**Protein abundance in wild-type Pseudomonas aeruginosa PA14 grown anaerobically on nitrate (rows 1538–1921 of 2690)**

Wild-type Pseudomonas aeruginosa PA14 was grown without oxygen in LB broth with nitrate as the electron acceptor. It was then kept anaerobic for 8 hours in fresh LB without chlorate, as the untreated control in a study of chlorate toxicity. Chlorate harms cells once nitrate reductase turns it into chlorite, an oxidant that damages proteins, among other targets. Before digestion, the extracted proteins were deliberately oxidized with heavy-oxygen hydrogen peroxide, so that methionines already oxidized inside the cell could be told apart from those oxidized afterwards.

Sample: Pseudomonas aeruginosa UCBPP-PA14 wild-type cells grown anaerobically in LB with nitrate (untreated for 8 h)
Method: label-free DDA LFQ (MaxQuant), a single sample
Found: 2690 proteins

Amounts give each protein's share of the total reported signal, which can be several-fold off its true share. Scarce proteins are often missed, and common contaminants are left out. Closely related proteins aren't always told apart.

rank,gene,accession,description,amount (ppm)
1538,mnmC,Q02QU5,tRNA 5-methylaminomethyl-2-thiouridine biosynthesis bifunctional protein MnmC,34
1539,purN,A0A0H2Z6A5,Phosphoribosylglycinamide formyltransferase,34
1540,lpxB,Q02RB5,Lipid-A-disaccharide synthase,34
1541,cspD,A0A0H2ZC07,Cold shock-like protein CspD,34
1542,PA14_07850,A0A0H2ZKY3,Putative binding protein component of ABC transporter,34
1543,PA14_69700,A0A0H2ZJB6,DUF484 family protein,34
1544,PA14_55710,A0A0H2ZGD6,Putative lipoate-protein ligase,34
1545,pslN,A0A0H2ZB15,Putative DNA topoisomerase,34
1546,PA14_30840,A0A0H2ZC29,Histidine kinase,34
1547,envZ,A0A0H2ZHS9,Histidine kinase,34
1548,PA14_40930,A0A0H2Z9R5,Transmembrane protein,33
1549,dcd2,A0A0H2ZH41,Putative deoxycytidine deaminase,33
1550,miaB,Q02SE8,tRNA-2-methylthio-N(6)-dimethylallyladenosine synthase,33
1551,PA14_49690,A0A0H2Z7P0,Probable oxidoreductase,33
1552,moeB,A0A0H2ZHK9,Molybdopterin biosynthesis MoeB protein,33
1553,nagA,A0A0H2ZF20,Putative N-acetylglucosamine-6-phosphate deacetylase,33
1554,PA14_39460,A0A0H2ZA25,Catalase domain-containing protein,33
1555,PA14_25790,A0A0H2ZCV2,Putative selenocysteine lyase,33
1556,sdaA,A0A0H2ZBL6,L-serine dehydratase,33
1557,PA14_43110,A0A0H2Z9L7,Putative glutathione S-transferase,33
1558,rep,A0A0H2ZJC9,ATP-dependent DNA helicase Rep,33
1559,braF,A0A0H2Z7J0,Branched-chain amino acid transport protein BraF,33
1560,nhaB,Q02KW3,Na(+)/H(+) antiporter NhaB,33
1561,PA14_71450,A0A0H2ZJ88,Lipoprotein,33
1562,PA14_05450,A0A0H2ZKX2,Ribosomal RNA small subunit methyltransferase E,33
1563,cyaY,A0A0H2ZJ01,Iron-sulfur cluster assembly protein CyaY,32
1564,PA14_72870,A0A0H2ZJW3,Putative glutamate-1-semialdehyde aminotransferase,32
1565,ohr,A0A0H2ZCJ7,Organic hydroperoxide resistance protein,32
1566,pdhR,A0A0H2ZHP6,"Putative transcriptional regulator, GntR family",32
1567,glk,Q02PZ9,Glucokinase,32
1568,queF,Q02NW3,NADPH-dependent 7-cyano-7-deazaguanine reductase,32
1569,PA14_10090,A0A0H2ZG96,Possible LysR family transcription regulator,32
1570,selU,Q02KC8,tRNA 2-selenouridine synthase,32
1571,lolC,A0A0H2ZCX8,"Putative lipoprotein releasing system, permease protein",32
1572,PA14_27470,A0A0H2ZCS1,Putative zinc carboxypeptidase,32
1573,PA14_07330,A0A0H2ZLQ2,DUF805 domain-containing protein,32
1574,PA14_40880,A0A0H2Z8R0,Putative aminoglycoside phosphotransferase,32
1575,yfbQ,A0A0H2ZCH6,Putative aminotransferase,32
1576,PA14_11480,A0A0H2ZFL8,PBPb domain-containing protein,32
1577,PA14_13600,A0A0H2ZFK6,Putative binding protein component of ABC transpor,32
1578,yqjE,A0A0H2ZD19,Putative membrane protein,32
1579,ampD,A0A0H2ZGQ2,Beta-lactamase expression regulator,32
1580,thiI,Q02EP8,tRNA sulfurtransferase,32
1581,rsgA,Q02F66,Small ribosomal subunit biogenesis GTPase RsgA,32
1582,PA14_63360,A0A0H2ZGX5,Putative peroxiredoxin,32
1583,glgE,A0A0H2ZAS2,"Alpha-1,4-glucan:maltose-1-phosphate maltosyltransferase",32
1584,thrB,Q02DL4,Homoserine kinase,32
1585,muiA,A0A0H2Z7S5,Putative mucoidy inhibitor A,32
1586,PA14_00770,A0A0H2ZJY8,Putative phosphatase,32
1587,PA14_03163,A0A0H2ZLJ8,DUF4065 domain-containing protein,32
1588,rlmM,Q02K46,Ribosomal RNA large subunit methyltransferase M,32
1589,PA14_70350,A0A0H2ZJD7,Putative thioesterase,31
1590,recQ,A0A0H2ZE69,DNA helicase,31
1591,argA,Q02EG0,Amino-acid acetyltransferase,31
1592,hslR,A0A0H2ZJ08,Heat shock protein 15,31
1593,PA14_65590,A0A0H2ZI94,ABC_trans_aux domain-containing protein,31
1594,aroK,Q02EX8,Shikimate kinase,31
1595,mxaA,A0A0H2ZAZ7,Putative non-ribosomal peptide synthetase,31
1596,yqjG,A0A0H2ZC02,Putative glutathione S-transferase,31
1597,PA14_40200,A0A0H2ZA35,Putative exported oxidoreductase,31
1598,PA14_26760,A0A0H2ZCW6,Putative transcriptional regulator,31
1599,PA14_12670,A0A0H2ZFE3,Possible nuclease or phosphatase,31
1600,proC,A0A0H2ZK42,Pyrroline-5-carboxylate reductase,31
1601,PA14_71780,A0A0H2ZJM4,"Putative transcriptional regulator, RpiR family",31
1602,PA14_20700,A0A0H2ZCU7,Putative glycosyltransferase,31
1603,PA14_66110,A0A0H2ZII4,Putative glycosyl transferase,31
1604,thyA,Q02U73,Thymidylate synthase,31
1605,PA14_17670,A0A0H2ZEN3,"Putative DNA-binding response regulator, LuxR family",31
1606,PA14_45430,A0A0H2Z8H7,Putative short-chain dehydrogenase,31
1607,dctB,A0A0H2ZJT7,Histidine kinase,31
1608,PA14_46540,A0A0H2Z8A6,PLD phosphodiesterase domain-containing protein,31
1609,PA14_69980,A0A0H2ZI56,Putative transcriptional regulator,31
1610,folC,A0A0H2ZDG0,Dihydrofolate synthase/folylpolyglutamate synthase,31
1611,PA14_53810,A0A0H2Z732,Activator of Hsp90 ATPase homologue 1/2-like C-terminal domain-containing protein,31
1612,PA14_34850,A0A0H2ZB56,Putative tRNA synthase,31
1613,apt,Q02K26,Adenine phosphoribosyltransferase,31
1614,ccmG,A0A0H2Z8W9,Cytochrome C biogenesis protein CcmG,31
1615,waaP,A0A0H2ZIM2,Lipopolysaccharide core heptose(I) kinase,30
1616,PA14_36270,A0A0H2Z9N2,Putative 3-hydroxyisobutyrate dehydrogenase,30
1617,dapC,A0A0H2ZES5,Succinyldiaminopimelate transaminase,30
1618,hslV,Q02EW4,ATP-dependent protease subunit HslV,30
1619,PA14_06980,A0A0H2ZKT0,Putative dehydrogenase,30
1620,PA14_34010,A0A0H2ZA48,Type VI secretion system baseplate subunit TssF,30
1621,rbsB,A0A0H2ZA91,Binding protein component of ABC ribose transporter,30
1622,sun,A0A0H2ZJY3,16S rRNA m5C967 methyltransferase,30
1623,PA14_46900,A0A0H2Z8K3,Sn-glycerol-3-phosphate transporter,30
1624,recD,A0A0H2ZF98,RecBCD enzyme subunit RecD,30
1625,dmsR,A0A0H2ZIK2,Putative two-component response regulator,30
1626,spuF,A0A0H2ZKB1,Spermidine/putrescine import ATP-binding protein PotA,30
1627,PA14_41260,A0A0H2Z8P1,Putative two-component response regulator,30
1628,fliM,A0A0H2Z8Z5,Flagellar motor switch protein FliM,30
1629,PA14_00480,A0A0H2ZJV9,DUF1161 domain-containing protein,30
1630,ruvB,Q02IC9,Holliday junction branch migration complex subunit RuvB,30
1631,fiuA,A0A0H2ZKM8,Putative hydroxamate-type ferrisiderophore receptor,29
1632,PA14_16680,A0A0H2ZDQ3,Pilin assembly protein,29
1633,nosL,A0A0H2ZE71,Putative nitrous oxide reductase protein,29
1634,PA14_60350,A0A0H2ZH57,Peptidyl-prolyl cis-trans isomerase,29
1635,PA14_25220,A0A0H2ZD78,Peptidoglycan-binding protein CsiV,29
1636,PA14_41030,A0A0H2Z8Q2,SnoaL-like domain-containing protein,29
1637,grpE,Q02FR0,Protein GrpE,29
1638,PA14_12990,A0A0H2ZFQ2,Probable choline transporter,29
1639,toxR,A0A0H2ZDR3,Putative LysR-family transcriptional activator,29
1640,ubiC,Q02E05,Probable chorismate pyruvate-lyase,29
1641,modR,A0A0H2ZKC2,Putative molybdenum transport regulator,29
1642,cmk,Q02PW9,Cytidylate kinase,29
1643,djlA,A0A0H2ZKJ9,Putative DnaJ-like protein DjlA,29
1644,mexT,A0A0H2ZBR1,Transcriptional regulator MexT,29
1645,PA14_31580,A0A0H2ZBU8,Putative acyl-CoA dehydrogenase,29
1646,PA14_07550,A0A0H2ZKW8,GatB/YqeY domain-containing protein,29
1647,PA14_46570,A0A0H2Z7H7,Putative transcriptional regulator,29
1648,PA14_47580,A0A0H2Z845,"Putative transcriptional regulator, MarR family",29
1649,PA14_58240,A0A0H2ZFS8,DUF2300 domain-containing protein,29
1650,psd,Q02F61,Phosphatidylserine decarboxylase proenzyme,29
1651,pqsE,A0A0H2Z6F6,Quinolone signal response protein,29
1652,PA14_27580,A0A0H2ZBG2,Putative glutathione S-transferase,29
1653,PA14_14130,A0A0H2ZFD0,SnoaL-like domain-containing protein,29
1654,PA14_07380,A0A0H2ZL94,DUF6985 domain-containing protein,29
1655,PA14_49850,A0A0H2Z6W0,DUF2025 domain-containing protein,28
1656,recB,A0A0H2ZG79,RecBCD enzyme subunit RecB,28
1657,cti,A0A0H2Z9M1,Fatty acyl cis-trans isomerase,28
1658,rnk,A0A0H2ZJ97,Nucleoside diphosphate kinase regulator,28
1659,PA14_29300,A0A0H2ZB30,Putative transcriptional regulator,28
1660,PA14_08450,A0A0H2ZLZ4,Putative membrane protein,28
1661,PA14_72810,A0A0H2ZJV7,Putative acyl-CoA thioester hydrolase,28
1662,PA14_03790,A0A0H2ZJT9,Putative sensory box/GGDEF domain protein,28
1663,PA14_57870,A0A0H2ZGJ7,Intermembrane phospholipid transport system permease protein MlaE,28
1664,PA14_03210,A0A0H2ZKJ3,Secreted protein,28
1665,PA14_52280,A0A0H2Z7E0,Uncharacterized protein,28
1666,PA14_15770,A0A0H2ZF17,NGG1p interacting factor NIF3,28
1667,PA14_59220,A0A0H2ZG14,Pyocin S5,28
1668,tpm,Q02NZ5,Thiopurine S-methyltransferase,28
1669,PA14_59150,A0A0H2ZH21,Single-stranded DNA-binding protein,28
1670,spuG,A0A0H2ZJU9,Polyamine transport protein PotH,28
1671,dtd,A0A0H2ZHA8,Deoxycytidine triphosphate deaminase,28
1672,orfE,A0A0H2ZDD2,Putative polysaccharide biosynthesis protein,28
1673,dnaG,A0A0H2ZLR9,DNA primase,28
1674,PA14_66480,A0A0H2ZIM6,Putative ATPase nvolved in chromosome partitioning,28
1675,PA14_42180,A0A0H2Z9B0,GATase domain-containing protein,28
1676,PA14_24940,A0A0H2ZDA4,Putative oxidase,28
1677,PA14_64010,A0A0H2ZHV7,Putative isopentenyldiphosphate isomerase,27
1678,PA14_48780,A0A0H2Z886,Putative O-methyltransferase,27
1679,PA14_53400,A0A0H2Z6Z9,Probable oxidoreductase,27
1680,PA14_06030,A0A0H2ZL80,Putative 1-acyl-sn-glycerol-3-phosphate acyltransferase,27
1681,bolA,A0A0H2Z769,Morphogene protein BolA,27
1682,PA14_01010,A0A0H2ZK88,Type VI secretion system contractile sheath small subunit,27
1683,PA14_24700,A0A0H2ZBZ0,DUF469 domain-containing protein,27
1684,metN2,Q02DK6,Methionine import ATP-binding protein MetN 2,27
1685,PA14_53850,A0A0H2Z6W7,Probable oxidoreductase,27
1686,helX,A0A0H2Z761,Probable thioredoxin,27
1687,cyp23,A0A0H2ZDS4,Cytochrome P450,27
1688,rsmJ,Q02RF2,Ribosomal RNA small subunit methyltransferase J,27
1689,yhhW,A0A0H2Z896,Putative pirin protein,27
1690,secG,A0A0H2ZHW2,Protein-export membrane protein SecG,27
1691,PA14_31060,A0A0H2ZC01,Penicillinase repressor,27
1692,PA14_19360,A0A0H2ZD61,"Putative acetyltransferase, GNAT family",27
1693,PA14_05580,A0A0H2ZL45,Nucleotide-diphospho-sugar transferase,27
1694,PA14_09760,A0A0H2ZGC0,"Putative transcriptional regulator, GntR family",27
1695,cca,Q02TH9,Multifunctional CCA protein,27
1696,PA14_51280,A0A0H2Z7B1,Glycine cleavage system transcriptional repressor,27
1697,corA,A0A0H2ZJA8,Magnesium/cobalt transport protein,27
1698,pchA,A0A0H2ZIE2,Putative aldehyde dehydrogenase,27
1699,icc,A0A0H2ZI99,"3,5-cyclic adenosine monophosphate phosphodiesterase CpdA",26
1700,apaG,Q02TH2,Protein ApaG,26
1701,PA14_27950,A0A0H2ZCN9,Putative anti-anti-sigma factor,26
1702,dppB,A0A0H2ZGW7,Di/tripeptide transport system permease protein DppB,26
1703,murI,Q02G12,Glutamate racemase,26
1704,PA14_03370,A0A0H2ZJQ8,Zinc-ribbon domain-containing protein,26
1705,PA14_03166,A0A0H2ZLW4,Uncharacterized protein,26
1706,coaC,A0A0H2ZJE6,Coenzyme A biosynthesis bifunctional protein CoaBC,26
1707,potF,A0A0H2ZC59,Putative periplasmic spermidine/putrescine-binding protein,26
1708,PA14_40690,A0A0H2ZA33,DUF469 domain-containing protein,26
1709,nhaP2,Q02EZ6,K(+)/H(+) antiporter NhaP2,26
1710,fliG,A0A0H2Z7V2,Flagellar motor switch protein FliG,26
1711,thrH,A0A0H2Z8K8,Homoserine kinase,26
1712,rlmJ,A0A0H2ZIB4,Ribosomal RNA large subunit methyltransferase J,26
1713,PA14_60730,A0A0H2ZHF8,Putative outer membrane protein,26
1714,PA14_39720,A0A0H2ZA06,Putative amino acid oxidase,26
1715,murB,A0A0H2ZD69,UDP-N-acetylenolpyruvoylglucosamine reductase,26
1716,pncB1,A0A0H2ZIG0,Nicotinate phosphoribosyltransferase,26
1717,nusB,A0A0H2ZFV5,Transcription antitermination protein NusB,26
1718,PA14_10480,A0A0H2ZFV3,Putative transcriptional regulator,26
1719,PA14_42130,A0A0H2Z9Q7,Putative proteasome-type protease,26
1720,PA14_56720,A0A0H2ZGJ8,Probable dehydrogenase,26
1721,PA14_58580,Q02GS6,PKHD-type hydroxylase PA14_58580,26
1722,orfM,A0A0H2ZC92,Putative NAD dependent epimerase/dehydratase,26
1723,PA14_15710,A0A0H2ZEU9,DUF2239 family protein,26
1724,pilZ,A0A0H2ZD30,Type 4 fimbrial biogenesis protein PilZ,25
1725,PA14_64170,A0A0H2ZH24,Znf/thioredoxin_put domain-containing protein,25
1726,phaJ3,A0A0H2ZHY8,Putative (R)-specific enoyl-CoA hydratase,25
1727,lasR,A0A0H2Z901,Transcriptional regulator LasR,25
1728,lolE,A0A0H2ZD48,"Putative lipoprotein releasing system, permease protein",25
1729,PA14_43130,A0A0H2Z927,Putative aminotransferase,25
1730,PA14_28730,A0A0H2ZB79,Putative transcriptional regulator,25
1731,pchP,A0A0H2ZJA9,Phosphorylcholine phosphatase,25
1732,rluD,A0A0H2ZH46,Pseudouridine synthase,25
1733,ygfF,A0A0H2ZDB3,Putative short-chain dehydrogenase,25
1734,priA,A0A0H2ZIE1,Primosomal protein N,25
1735,dnaB,A0A0H2ZIC2,Replicative DNA helicase,25
1736,PA14_12140,A0A0H2ZEK2,Putative transcriptional regulator,25
1737,PA14_31500,A0A0H2ZBV3,Putative acyl-coenzyme A synthetases/AMP-(Fatty) acid ligases,25
1738,PA14_08440,A0A0H2ZLG1,Putative short chain alcohol dehydrogenase,25
1739,PA14_12760,A0A0H2ZFL6,Probable ATP-dependent RNA helicase,25
1740,PA14_28820,A0A0H2ZCG3,Tellurite resistance protein TerB,25
1741,mutM,Q02U58,Formamidopyrimidine-DNA glycosylase,25
1742,hisH1,A0A0H2ZIX2,Imidazole glycerol phosphate synthase subunit HisH,25
1743,recG,A0A0H2ZJ60,ATP-dependent DNA helicase RecG,25
1744,PA14_03510,A0A0H2ZJR8,Cupin_2 domain-containing protein,25
1745,PA14_08640,A0A0H2ZG75,SPOR domain-containing protein,25
1746,ydiU,Q02EZ4,Protein nucleotidyltransferase YdiU,25
1747,amiE,Q02QK0,Aliphatic amidase,25
1748,recR,Q02K17,Recombination protein RecR,25
1749,PA14_53490,A0A0H2Z760,PlsC domain-containing protein,25
1750,waaG,A0A0H2ZIJ8,Lipopolysaccharide core biosynthesis protein WaaG,24
1751,nudC,Q02KW6,NAD-capped RNA hydrolase NudC,24
1752,PA14_22860,A0A0H2ZDF2,Putative transcriptional regulator,24
1753,PA14_13500,A0A0H2ZFH4,Putative D-isomer specific 2-hydroxyacid dehydroge,24
1754,PA14_61410,A0A0H2ZGI3,3-dmu-9_3-mt domain-containing protein,24
1755,apaH,Q02TH3,"Bis(5'-nucleosyl)-tetraphosphatase, symmetrical",24
1756,rhdA,A0A0H2ZID7,Sulfurtransferase,24
1757,PA14_48160,A0A0H2Z756,Histidine kinase,24
1758,PA14_45340,A0A0H2Z940,Heme exporter protein D,24
1759,nfxB,A0A0H2ZHF9,Transcriptional regulatory protein NfxB,24
1760,metW,A0A0H2ZL16,Putative methionine biosynthesis protein,24
1761,PA14_40150,A0A0H2Z8V8,Putative transcriptional regulator,24
1762,dctD,A0A0H2ZJM1,Putative C4-dicarboxylate transport transcriptional regulatory protein,24
1763,ppkA,A0A0H2ZKT3,Non-specific serine/threonine protein kinase,24
1764,PA14_16790,A0A0H2ZEW6,"Putative transcriptional regulator, tetR family",24
1765,rpoS,A0A0H2ZEU1,RNA polymerase sigma factor RpoS,24
1766,gnd,A0A0H2ZB46,Gluconate dehydrogenase,24
1767,recF,Q02V78,DNA replication and repair protein RecF,24
1768,ccmF,A0A0H2Z7Q9,Cytochrome C-type biogenesis protein CcmF,24
1769,PA14_29410,A0A0H2ZCB3,Putative serine/threonine dehydratase,24
1770,PA14_44650,A0A0H2Z981,Uncharacterized protein,24
1771,PA14_19800,A0A0H2ZEF0,"Putative transcriptional regulator, AraC family",24
1772,PA14_60580,A0A0H2ZHE0,DUF4105 domain-containing protein,24
1773,PA14_71230,A0A0H2ZJ78,Nuclear transport factor 2 family protein,24
1774,PA14_51570,A0A0H2Z7I9,Uncharacterized protein,24
1775,PA14_24675,A0A0H2ZLJ3,Methyltrans_SAM domain-containing protein,24
1776,PA14_18870,A0A0H2ZEH7,Leucyl-tRNA synthetase,24
1777,PA14_16210,A0A0H2ZES1,YaeQ family protein,24
1778,dipZ,A0A0H2ZH20,Thiol:disulfide interchange protein DsbD,24
1779,pdxA,A0A0H2ZLL0,4-hydroxythreonine-4-phosphate dehydrogenase,24
1780,PA14_35810,A0A0H2ZAX7,Phage Gp37/Gp68 family protein,24
1781,PA14_45520,A0A0H2Z7P8,Putative plasmid partitioning protein,24
1782,pdhB,A0A0H2ZD18,"Putative pyruvate dehydrogenase E1 component, beta subunit",24
1783,PA14_47840,A0A0H2Z8L9,Putative proline racemase,24
1784,PA14_38340,A0A0H2ZAF5,Putative ring-cleaving dioxygenase,23
1785,emrA,A0A0H2ZL03,"Putative drug resistance transporter, EmrB/QacA family",23
1786,argE,A0A0H2ZHT4,Acetylornithine deacetylase,23
1787,cysQ,A0A0H2ZIZ4,"3(2),5-bisphosphate nucleotidase CysQ",23
1788,hflX,A0A0H2ZH96,GTPase HflX,23
1789,PA14_62390,A0A0H2ZI07,Putative metal-binding protein,23
1790,PA14_20530,A0A0H2ZE39,Uncharacterized protein,23
1791,PA14_72690,A0A0H2ZJU5,Putative glutamine synthetase,23
1792,rnt,Q02QZ9,Ribonuclease T,23
1793,apbA,A0A0H2ZFK5,2-dehydropantoate 2-reductase,23
1794,PA14_15350,A0A0H2ZE01,Putative integrase,23
1795,ksgA,A0A0H2ZKJ5,Ribosomal RNA small subunit methyltransferase A,23
1796,PA14_34990,A0A0H2ZB62,Putative TonB-dependent receptor,23
1797,PA14_67640,A0A0H2ZIK1,DUF4124 domain-containing protein,23
1798,PA14_30430,A0A0H2ZC53,Thiosulfate sulfurtransferase,23
1799,dut,Q02E41,Deoxyuridine 5'-triphosphate nucleotidohydrolase,23
1800,estB,A0A0H2ZFH5,Carboxylesterase,23
1801,ccoN-2,A0A0H2ZA12,Cytochrome-c oxidase,23
1802,prmB,A0A0H2Z8D9,50S ribosomal protein L3 glutamine methyltransferase,23
1803,pdxB,Q02JM2,Erythronate-4-phosphate dehydrogenase,23
1804,kynA,Q02N70,"Tryptophan 2,3-dioxygenase",23
1805,PA14_44311,A0A0H2ZLT3,NAD_binding_4 domain-containing protein,23
1806,PA14_29470,A0A0H2ZCB9,Methyltransf_11 domain-containing protein,23
1807,mexI,A0A0H2ZGB3,Probable RND efflux transporter,23
1808,glnD,Q02RD0,Bifunctional uridylyltransferase/uridylyl-removing enzyme,23
1809,PA14_11680,A0A0H2ZFX6,Probable two-component regulator,23
1810,PA14_67850,A0A0H2ZHM7,"Putative ABC-type amino acid transport protein, periplasmic component",23
1811,PA14_66150,A0A0H2ZI96,GNAT family N-acetyltransferase,23
1812,PA14_51205,A0A0H2ZM53,Probable transcriptional regulator,23
1813,flgE,A0A0H2Z7W1,Flagellar hook protein FlgE,23
1814,PA14_22480,A0A0H2ZDN8,3-phosphoglycerate kinase,23
1815,phuT,A0A0H2ZHL6,Putative periplasmic binding protein,23
1816,mtnB,Q02KH3,Methylthioribulose-1-phosphate dehydratase,23
1817,bkdA2,A0A0H2ZB02,"2-oxoisovalerate dehydrogenase, beta subunit",23
1818,scoB,A0A0H2Z946,3-oxoadipate CoA-transferase,23
1819,PA14_62420,A0A0H2ZGS5,Putative zinc metallopeptidase,23
1820,nth,A0A0H2ZEF6,Endonuclease III,23
1821,PA14_13010,A0A0H2ZEE8,Methionine ABC transporter substrate-binding protein,23
1822,rluA,A0A0H2ZCJ1,Ribosomal large subunit pseudouridine synthase A,22
1823,PA14_52010,A0A0H2Z7F6,Bac_DnaA domain-containing protein,22
1824,narL,A0A0H2ZF59,Putative nitrate/nitrite response regulator NarL,22
1825,dnaQ,A0A0H2ZA09,DNA polymerase III subunit epsilon,22
1826,recC,A0A0H2ZGL4,RecBCD enzyme subunit RecC,22
1827,dbpA,A0A0H2ZKL6,RNA helicase DbpA,22
1828,PA14_24580,A0A0H2ZD95,HTH cro/C1-type domain-containing protein,22
1829,PA14_11650,A0A0H2ZEM6,FecR domain-containing protein,22
1830,PA14_21640,A0A0H2ZDY1,"Putative oxidoreductase, short chain dehydrogenase/reductase",22
1831,PA14_01550,A0A0H2ZK60,Putative lipoprotein,22
1832,ansA,A0A0H2ZB07,L-asparaginase I,22
1833,csdA,A0A0H2ZEV8,Cysteine desulfurase,22
1834,yjgQ,A0A0H2ZE46,Putative permease,22
1835,pscJ,A0A0H2Z9P8,Lipoprotein,22
1836,PA14_66090,A0A0H2ZI91,Putative toluene tolerance protein,22
1837,PA14_05130,A0A0H2ZKH5,Putative YGGT family protein,22
1838,PA14_22080,A0A0H2ZDJ8,Possible resolvase,22
1839,PA14_05050,A0A0H2ZKH4,dITP/XTP pyrophosphatase,22
1840,gda1,A0A0H2Z7V3,Guanine deaminase,22
1841,PA14_72020,A0A0H2ZJP2,Glycosyltransferase,22
1842,hutU,Q02ER6,Urocanate hydratase,22
1843,PA14_41140,A0A0H2Z9I3,"Putative ABC transporter, permease protein",22
1844,yrbE,A0A0H2ZDP7,Intermembrane phospholipid transport system permease protein MlaE,22
1845,PA14_56540,A0A0H2ZFG1,Putative flavoprotein,22
1846,pcpS,A0A0H2Z6Y4,4-phosphopantetheinyl transferase EntD,22
1847,flaG,A0A0H2Z7K5,Uncharacterized protein,22
1848,wapQ,A0A0H2ZHE7,Putative heptose kinase WapQ,22
1849,dacB,A0A0H2ZD24,Putative D-alanyl-D-alanine carboxypeptidase,22
1850,PA14_49630,A0A0H2Z7Q6,Probable transcriptional regulator,22
1851,rbsK,A0A0H2ZA34,Ribokinase,21
1852,PA14_38570,A0A0H2Z951,Putative sigma-54 dependent transcriptional regulator,21
1853,ispH,Q02GC0,4-hydroxy-3-methylbut-2-enyl diphosphate reductase,21
1854,PA14_51910,A0A0H2Z6B4,Lipoprotein,21
1855,PA14_36200,A0A0H2Z9N7,Putative binding protein component of ABC transporter,21
1856,tatC,A0A0H2ZIF4,Sec-independent protein translocase protein TatC,21
1857,opdQ,A0A0H2ZD83,Putative outer membrane porin,21
1858,yhjG,A0A0H2ZH47,Putative exported protein,21
1859,fruK,A0A0H2ZEN6,Phosphofructokinase,21
1860,PA14_33440,A0A0H2ZBG9,"Putative transcriptional regulator, LysR family",21
1861,PA14_44840,A0A0H2Z7U7,2-oxo-4-hydroxy-4-carboxy-5-ureidoimidazoline decarboxylase,21
1862,fruB,A0A0H2ZEJ3,Phosphocarrier protein HPr,21
1863,hisE,Q02EV0,Phosphoribosyl-ATP pyrophosphatase,21
1864,fdhE,A0A0H2ZHX4,Protein FdhE homolog,21
1865,PA14_13580,A0A0H2ZFH0,Putative ABC-type proline/glycine betaine transpor,21
1866,PA14_33870,A0A0H2ZBF4,DUF1654 domain-containing protein,21
1867,xcpZ,A0A0H2ZDG6,Type II secretion system protein M,21
1868,trmD,Q02RL6,tRNA (guanine-N(1)-)-methyltransferase,21
1869,PA14_38370,A0A0H2ZAH3,DUF3203 family protein,21
1870,yeaG,A0A0H2Z7Q8,Uncharacterized protein,21
1871,ygjP,A0A0H2ZKH8,Putative metal-dependent hydrolase,21
1872,PA14_07820,A0A0H2ZLB8,Nitrogen regulation protein B,21
1873,xcpR,A0A0H2ZC25,Type II secretion system protein E,21
1874,PA14_12110,Q02SG5,UPF0250 protein PA14_12110,21
1875,PA14_04730,A0A0H2ZK10,Glutathione hydrolase proenzyme,21
1876,colR,A0A0H2ZGV0,Putative DNA-binding response regulator ColR,21
1877,lhr1,A0A0H2ZCL7,Putative ATP-dependent DNA helicase,21
1878,drgA,A0A0H2ZIR2,Putative nitroreductase,21
1879,codA,A0A0H2ZLC4,Cytosine deaminase,20
1880,PA14_46980,A0A0H2Z8S0,Histidine kinase,20
1881,PA14_46880,A0A0H2Z876,Possible glutathione synthase,20
1882,PA14_27940,A0A0H2ZCR0,Putative two-component response regulator,20
1883,PA14_13510,A0A0H2ZFG2,"Putative transcriptional regulator, LysR family",20
1884,pcaR,A0A0H2ZK80,Transcriptional regulator PcaR,20
1885,PA14_46720,A0A0H2Z8L5,3-dmu-9_3-mt domain-containing protein,20
1886,thiE,Q02SE4,Thiamine-phosphate synthase,20
1887,PA14_12300,A0A0H2ZFG3,Putative Mg2+ and Co2+ transporter CorC,20
1888,PA14_72050,A0A0H2ZIL9,Methyltransf_11 domain-containing protein,20
1889,PA14_36620,A0A0H2ZAT2,DUF2934 domain-containing protein,20
1890,edaA,A0A0H2ZCB4,2-dehydro-3-deoxy-phosphogluconate aldolase,20
1891,PA14_70100,A0A0H2ZJC3,Putative Glycine/D-amino acid oxidase,20
1892,PA14_01780,A0A0H2ZK69,Putative nucleoside 2-deoxyribosyltransferase,20
1893,cobB,A0A0H2Z8M4,"Hydrogenobyrinate a,c-diamide synthase",20
1894,PA14_35760,A0A0H2ZAY1,N-acetyltransferase domain-containing protein,20
1895,PA14_16340,A0A0H2ZER2,Multidrug ABC transporter ATPase,20
1896,PA14_39440,A0A0H2ZA86,Cytochrome c domain-containing protein,20
1897,PA14_28440,A0A0H2ZCL5,Uncharacterized protein,20
1898,PA14_44320,A0A0H2Z8U1,Putative hydrolase,20
1899,yliI,A0A0H2Z7W2,Putative dehydrogenase,20
1900,PA14_48750,A0A0H2Z727,Putative redox protein,20
1901,yccA,A0A0H2ZAV7,Putative 24K membrane protein,20
1902,PA14_14290,A0A0H2ZFA8,GST N-terminal domain-containing protein,20
1903,PA14_31560,A0A0H2ZBW5,"Putative transcriptional regulator, LysR family",20
1904,rnhA,Q02KV8,Ribonuclease H,20
1905,phzG1,A0A0H2ZGB1,Probable pyrodoxamine 5-phosphate oxidase,20
1906,PA14_16140,A0A0H2ZF40,DUF2170 family protein,20
1907,PA14_62250,A0A0H2ZI00,TfoX_C domain-containing protein,20
1908,PA14_29710,A0A0H2ZC91,PepSY domain-containing protein,20
1909,pitA,A0A0H2ZGE9,Phosphate transporter,20
1910,PA14_53900,A0A0H2Z6W4,Probable helicase,20
1911,PA14_35800,A0A0H2ZAZ5,Three-Cys-motif partner protein TcmP,20
1912,soj,A0A0H2ZJZ9,Chromosome partitioning protein,20
1913,PA14_45480,A0A0H2Z8G9,DUF2802 domain-containing protein,20
1914,PA14_27200,A0A0H2ZCU3,EF-P arginine rhamnosyltransferase,20
1915,PA14_51920,A0A0H2Z7Q3,Acylphosphatase,19
1916,PA14_21750,A0A0H2ZCL0,Putative acetyltransferase,19
1917,PA14_61960,A0A0H2ZHP0,Uncharacterized protein,19
1918,PA14_34820,A0A0H2Z9Y8,Putative regulatory protein,19
1919,PA14_63330,A0A0H2ZI53,Putative glycerolphosphodiesterase,19
1920,PA14_68670,A0A0H2ZIR7,Putative carboxypeptidase,19
1921,ydgB,A0A0H2ZD39,"Oxidoreductase, short chain dehydrogenase/reductase",19